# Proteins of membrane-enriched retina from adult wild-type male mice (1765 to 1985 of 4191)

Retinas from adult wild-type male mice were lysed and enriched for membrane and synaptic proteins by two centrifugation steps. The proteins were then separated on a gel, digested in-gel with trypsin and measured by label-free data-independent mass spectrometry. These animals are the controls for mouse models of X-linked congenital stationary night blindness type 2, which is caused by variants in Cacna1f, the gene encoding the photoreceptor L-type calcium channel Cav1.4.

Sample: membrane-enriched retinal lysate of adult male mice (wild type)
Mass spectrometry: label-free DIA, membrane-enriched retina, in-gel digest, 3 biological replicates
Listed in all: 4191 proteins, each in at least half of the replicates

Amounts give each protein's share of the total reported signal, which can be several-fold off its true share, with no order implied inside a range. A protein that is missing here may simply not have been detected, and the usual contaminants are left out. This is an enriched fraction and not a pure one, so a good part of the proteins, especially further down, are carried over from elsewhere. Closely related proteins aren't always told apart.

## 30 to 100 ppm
Gene	Protein
Abcb9	ABC-type oligopeptide transporter ABCB9
Abce1	ATP-binding cassette sub-family E member 1
Abcg2	Broad substrate specificity ATP-binding cassette transporter ABCG2
Acacb	Acetyl-CoA carboxylase 2
Acads	Short-chain specific acyl-CoA dehydrogenase, mitochondrial
Acot2	Acyl-coenzyme A thioesterase 2, mitochondrial
Acot9	Acyl-coenzyme A thioesterase 9, mitochondrial
Acox1	Peroxisomal acyl-coenzyme A oxidase 1
Adh5	Alcohol dehydrogenase class-3
Afg3l1	Mitochondrial inner membrane m-AAA protease component AFG3L1
Ak2	Adenylate kinase 2, mitochondrial
Alcam	CD166 antigen
Amacr	Alpha-methylacyl-CoA racemase
Amfr	E3 ubiquitin-protein ligase AMFR
Anxa11	Annexin A11
Arhgap32	Rho GTPase-activating protein 32
Asah1	Acid ceramidase
Asic2	Acid-sensing ion channel 2
Atg3	Ubiquitin-like-conjugating enzyme ATG3
Atp8a1	Phospholipid-transporting ATPase IA
Atp9b	Probable phospholipid-transporting ATPase IIB
Bcam	Basal cell adhesion molecule
Bltp1	Bridge-like lipid transfer protein family member 1
Cacnb4	Voltage-dependent L-type calcium channel subunit beta-4
Camk2b	Calcium/calmodulin-dependent protein kinase type II subunit beta
Cap2	Adenylyl cyclase-associated protein 2
Caskin1	Caskin-1
Cep350	Centrosome-associated protein 350
Chmp4b	Charged multivesicular body protein 4b
Chmp6	Charged multivesicular body protein 6
Clasp1	CLIP-associating protein 1
Clcn6	H(+)/Cl(-) exchange transporter 6
Clpx	ATP-dependent clpX-like chaperone, mitochondrial
Cnot2	CCR4-NOT transcription complex subunit 2
Cnrip1	CB1 cannabinoid receptor-interacting protein 1
Cntn4	Contactin-4
Cops7a	COP9 signalosome complex subunit 7a
Coro1a	Coronin-1A
Cpox	Oxygen-dependent coproporphyrinogen-III oxidase, mitochondrial
Cpsf2	Cleavage and polyadenylation specificity factor subunit 2
Csde1	Cold shock domain-containing protein E1
Csnk1g3	Casein kinase I isoform gamma-3
Cttn	Src substrate cortactin
Cwf19l1	CWF19-like protein 1
Cyfip1	Cytoplasmic FMR1-interacting protein 1
Cyp2d11	Cytochrome P450 2D11
Dad1	Dolichyl-diphosphooligosaccharide--protein glycosyltransferase subunit DAD1
Dagla	Diacylglycerol lipase-alpha
Dbnl	Drebrin-like protein
Dcaf1	DDB1- and CUL4-associated factor 1
Dcakd	Dephospho-CoA kinase domain-containing protein
Dcps	m7GpppX diphosphatase
Ddx50	ATP-dependent RNA helicase DDX50
Dhrs7	Dehydrogenase/reductase SDR family member 7
Dip2b	Disco-interacting protein 2 homolog B
Dis3	Exosome complex exonuclease RRP44
Dync1i2	Cytoplasmic dynein 1 intermediate chain 2
Dynll2	Dynein light chain 2, cytoplasmic
Efr3b	Protein EFR3 homolog B
Egflam	Pikachurin
Egfr	Epidermal growth factor receptor
Eif2b5	Translation initiation factor eIF2B subunit epsilon
Elp3	Elongator complex protein 3
Emc3	ER membrane protein complex subunit 3
Emc7	Endoplasmic reticulum membrane protein complex subunit 7
Eml2	Echinoderm microtubule-associated protein-like 2
Entpd2	Ectonucleoside triphosphate diphosphohydrolase 2
Epb41l1	Band 4.1-like protein 1
Epha4	Ephrin type-A receptor 4
Epm2aip1	EPM2A-interacting protein 1
Ero1a	ERO1-like protein alpha
Exoc3	Exocyst complex component 3
Fdps	Farnesyl pyrophosphate synthase
Fmr1	Fragile X messenger ribonucleoprotein 1
Fscn2	Fascin-2
Fyco1	FYVE and coiled-coil domain-containing protein 1
Fyttd1	UAP56-interacting factor
Gabbr1	Gamma-aminobutyric acid type B receptor subunit 1
Gabbr2	Gamma-aminobutyric acid type B receptor subunit 2
Gabrb3	Gamma-aminobutyric acid receptor subunit beta-3
Gdap1	Ganglioside-induced differentiation-associated protein 1
Gemin5	Gem-associated protein 5
Gfra2	GDNF family receptor alpha-2
Gnl2	Nucleolar GTP-binding protein 2
Golga2	Golgin subfamily A member 2
Gria2	Glutamate receptor 2
Gripap1	GRIP1-associated protein 1
Grm1	Metabotropic glutamate receptor 1
Grm6	Metabotropic glutamate receptor 6
Gsdma	Gasdermin-A
Gucy1a1	Guanylate cyclase soluble subunit alpha-1
H1-0	Histone H1.0
Hal	Histidine ammonia-lyase
Hars2	Histidine--tRNA ligase, mitochondrial
Hccs	Holocytochrome c-type synthase
Hdac11	Histone deacetylase 11
Hip1r	Huntingtin-interacting protein 1-related protein
Hmgcl	Hydroxymethylglutaryl-CoA lyase, mitochondrial
Hycc2	Hyccin 2
Igf1r	Insulin-like growth factor 1 receptor
Ik	Protein Red
Inpp4a	Inositol polyphosphate-4-phosphatase type I A
Itfg1	T-cell immunomodulatory protein
Itgav	Integrin alpha-V
Itgb1	Integrin beta-1
Itgb8	Integrin beta-8
Kbtbd11	Kelch repeat and BTB domain-containing protein 11
Kcnc3	Voltage-gated potassium channel KCNC3
Kcnj10	ATP-sensitive inward rectifier potassium channel 10
Kctd8	BTB/POZ domain-containing protein KCTD8
Klc4	Kinesin light chain 4
L2hgdh	L-2-hydroxyglutarate dehydrogenase, mitochondrial
Lancl1	Glutathione S-transferase LANCL1
Larp1	La-related protein 1
Lrrc4b	Leucine-rich repeat-containing protein 4B
Luc7l3	Luc7-like protein 3
Lyar	Cell growth-regulating nucleolar protein
Lypla1	Acyl-protein thioesterase 1
Macrod1	ADP-ribose glycohydrolase MACROD1
Mapk3	Mitogen-activated protein kinase 3
Mdga1	MAM domain-containing glycosylphosphatidylinositol anchor protein 1
Micu1	Calcium uptake protein 1, mitochondrial
Mpc2	Mitochondrial pyruvate carrier 2
Mpdz	Multiple PDZ domain protein
Mras	Ras-related protein M-Ras
Mtdh	Protein LYRIC
Mtmr7	Phosphatidylinositol-3-phosphate phosphatase MTMR7
Nat10	RNA cytidine acetyltransferase
Nceh1	Neutral cholesterol ester hydrolase 1
Ndufv3	NADH dehydrogenase [ubiquinone] flavoprotein 3, mitochondrial
Nf1	Neurofibromin
Nlrx1	NLR family member X1
Nmt1	Glycylpeptide N-tetradecanoyltransferase 1
Nova2	RNA-binding protein Nova-2
Nxnl1	Nucleoredoxin-like protein 1
Ocrl	Inositol polyphosphate 5-phosphatase OCRL
Ogt	UDP-N-acetylglucosamine--peptide N-acetylglucosaminyltransferase 110 kDa subunit
Osbpl8	Oxysterol-binding protein-related protein 8
Pacs1	Phosphofurin acidic cluster sorting protein 1
Pals1	Protein PALS1
Pcdh15	Protocadherin-15
Pclo	Protein piccolo
Pcmtd2	Protein-L-isoaspartate O-methyltransferase domain-containing protein 2
Pdlim5	PDZ and LIM domain protein 5
Pelp1	Proline-, glutamic acid- and leucine-rich protein 1
Pip4k2a	Phosphatidylinositol 5-phosphate 4-kinase type-2 alpha
Pip5k1c	Phosphatidylinositol 4-phosphate 5-kinase type-1 gamma
Pitpnb	Phosphatidylinositol transfer protein beta isoform
Plppr3	Phospholipid phosphatase-related protein type 3
Pmpca	Mitochondrial-processing peptidase subunit alpha
Pmpcb	Mitochondrial-processing peptidase subunit beta
Poc5	Centrosomal protein POC5
Pomgnt2	Protein O-linked-mannose beta-1,4-N-acetylglucosaminyltransferase 2
Ppfia2	Liprin-alpha-2
Ppm1a	Protein phosphatase 1A
Ppp3cc	Serine/threonine-protein phosphatase 2B catalytic subunit gamma isoform
Prkacb	cAMP-dependent protein kinase catalytic subunit beta
Prpf4	U4/U6 small nuclear ribonucleoprotein Prp4
Prrt1	Proline-rich transmembrane protein 1
Psmb8	Proteasome subunit beta type-8
Psme1	Proteasome activator complex subunit 1
Rab4b	Ras-related protein Rab-4B
Rab8a	Ras-related protein Rab-8A
Rangap1	Ran GTPase-activating protein 1
Rbbp4	Histone-binding protein RBBP4
Rdh13	Retinol dehydrogenase 13
Rdx	Radixin
Rps17	Small ribosomal subunit protein eS17
Rrp12	RRP12-like protein
Rsbn1	Lysine-specific demethylase 9
Rusf1	RUS family member 1
Ryr2	Ryanodine receptor 2
Samd11	Sterile alpha motif domain-containing protein 11
Sart1	U4/U6.U5 tri-snRNP-associated protein 1
Scrib	Protein scribble homolog
Sdhc	Succinate dehydrogenase cytochrome b560 subunit, mitochondrial
Sdk2	Protein sidekick-2
Sez6l2	Seizure 6-like protein 2
Sgta	Small glutamine-rich tetratricopeptide repeat-containing protein alpha
Slc22a17	Solute carrier family 22 member 17
Slc24a2	Sodium/potassium/calcium exchanger 2
Slc29a1	Equilibrative nucleoside transporter 1
Slc6a13	Sodium- and chloride-dependent GABA transporter 2
Sltm	SAFB-like transcription modulator
Smarcc2	SWI/SNF complex subunit SMARCC2
Smpd3	Sphingomyelin phosphodiesterase 3
Snap47	Synaptosomal-associated protein 47
Snrnp40	U5 small nuclear ribonucleoprotein 40 kDa protein
Sorl1	Sortilin-related receptor
Srpk2	SRSF protein kinase 2
Stau1	Double-stranded RNA-binding protein Staufen homolog 1
Strn4	Striatin-4
Stt3a	Dolichyl-diphosphooligosaccharide--protein glycosyltransferase subunit STT3A
Stx6	Syntaxin-6
Supv3l1	ATP-dependent RNA helicase SUPV3L1, mitochondrial
Syne2	Nesprin-2
Tfip11	Tuftelin-interacting protein 11
Tgfbrap1	Transforming growth factor-beta receptor-associated protein 1
Thoc2	THO complex subunit 2
Tia1	Cytotoxic granule associated RNA binding protein TIA1
Timm10b	Mitochondrial import inner membrane translocase subunit Tim10 B
Tm9sf4	Transmembrane 9 superfamily member 4
Tmem260	Protein O-mannosyl-transferase TMEM260
Tmod2	Tropomodulin-2
Tnpo1	Transportin-1
Tomm22	Mitochondrial import receptor subunit TOM22 homolog
Tpd52	Tumor protein D52
Tppp	Tubulin polymerization-promoting protein
Tsn	Translin
Tubgcp3	Gamma-tubulin complex component 3
Unc13b	Protein unc-13 homolog B
Vps13a	Intermembrane lipid transfer protein VPS13A
Vps29	Vacuolar protein sorting-associated protein 29
Vps35l	VPS35 endosomal protein-sorting factor-like
Vti1b	Vesicle transport through interaction with t-SNAREs homolog 1B
Wbp2	WW domain-binding protein 2
Ythdc1	YTH domain-containing protein 1
Ythdf1	YTH domain-containing family protein 1
Ywhah	14-3-3 protein eta
Zdhhc17	Palmitoyltransferase ZDHHC17
Zswim8	Zinc finger SWIM domain-containing protein 8